## Tmem143, Transmembrane protein 143, Rattus norvegicus

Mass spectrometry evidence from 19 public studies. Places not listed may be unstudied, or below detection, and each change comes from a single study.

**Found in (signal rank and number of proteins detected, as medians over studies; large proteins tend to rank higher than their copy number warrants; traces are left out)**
left ventricle  no. 850 of 5400 (1 study)
right ventricle  no. 1200 of 5300 (1 study)
heart  no. 1200 of 4400 (6 studies, 700 to 1700)
heart left ventricle  no. 1100 of 3300 (4 studies, 910 to 1400)
right atrium  no. 1900 of 5700 (1 study)
left atrium  no. 2000 of 5600 (1 study)
hippocampus  no. 4000 of 8500 (2 studies, 3600 to 4300)
nucleus accumbens  no. 3500 of 5900 (2 studies, 2200 to 4800)
kidney tubules  no. 3800 of 5900 (1 study)
spinal cord  no. 4200 of 7100 (1 study)

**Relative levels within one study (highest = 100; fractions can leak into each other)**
left ventricle 100, right ventricle 61, left atrium 25, right atrium 22

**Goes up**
membrane-enriched fraction of rat L6 myoblast cell line differentiated into myotubes | 3 days of differentiation vs undifferentiated myoblasts | 1.6× (n=3)
membrane-enriched fraction of rat L6 myoblast cell line differentiated into myotubes | 7-day myotubes vs undifferentiated myoblasts | 1.8× (n=3)

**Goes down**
colonic epithelial cells isolated from male Wistar Munich rats | bile acid diet (1% w/w, 10 days) vs control diet | 1.3× (n=5)

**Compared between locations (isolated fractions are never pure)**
heart tissue of rats | left atrium vs left ventricle | 4.1× lower (n=3)
heart tissue of rats | right atrium vs right ventricle | 2.3× lower (n=3)